Bos taurus TCEB2 Elongin B

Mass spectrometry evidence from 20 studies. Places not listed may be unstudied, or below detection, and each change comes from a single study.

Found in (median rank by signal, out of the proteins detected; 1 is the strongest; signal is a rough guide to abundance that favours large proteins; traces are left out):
* testis | no. 390 of 4400 (1 study)
* granulosa cells | no. 450 of 4100 (1 study)
* MDBK cells | no. 640 of 3100 (1 study)
* MDBK cells (Bos taurus with Caprine alphaherpesvirus 1) | no. 680 of 3100 (1 study)
* corpus luteum | no. 590 of 1700 (1 study)
* anterior pituitary | no. 970 of 3800 (1 study)
* endometrial epithelial cells | no. 660 of 1700 (1 study)
* skeletal muscle | no. 500 of 940 (1 study)
* submandibular gland | no. 930 of 3100 (1 study)
* longissimus thoracis muscle | no. 420 of 600 (1 study)
* cumulus cells | no. 810 of 2100 (1 study)
* kidney | no. 1500 of 5200 (1 study)
* sperm | no. 920 of 1700 (3 studies, 670 to 1100)
* myoblasts | no. 1600 of 4800 (1 study)
* arcuate nucleus | no. 1800 of 4300 (1 study)
* rumen epithelium | no. 1700 of 3000 (1 study)

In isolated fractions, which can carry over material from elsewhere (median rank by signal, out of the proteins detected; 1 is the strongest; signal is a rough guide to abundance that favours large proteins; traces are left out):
* rod outer segments, membranes | no. 150 of 2900 (1 study)
* heart, mitochondria | no. 790 of 3500 (1 study)

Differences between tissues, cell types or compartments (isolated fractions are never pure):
* outer cortex region 1 vs outer cortex region 2 — soluble fraction of lens cortex fiber cells from bovine lenses — 1.6x higher (n=4)